Gallus gallus Uncharacterized protein (SLC39A11)

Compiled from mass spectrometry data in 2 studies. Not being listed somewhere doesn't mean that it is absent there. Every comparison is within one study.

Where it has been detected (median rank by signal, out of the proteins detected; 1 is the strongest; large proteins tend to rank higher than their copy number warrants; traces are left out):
• brain	no. 3900 of 6300 (1 study)

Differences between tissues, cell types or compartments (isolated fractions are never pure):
• migrasomes (collagen) vs cell body [Gallus gallus embryo cells]: 2.4× higher (n=3)
• migrasomes (trypsin) vs cell body [Gallus gallus embryo cells]: 2.3× higher (n=2)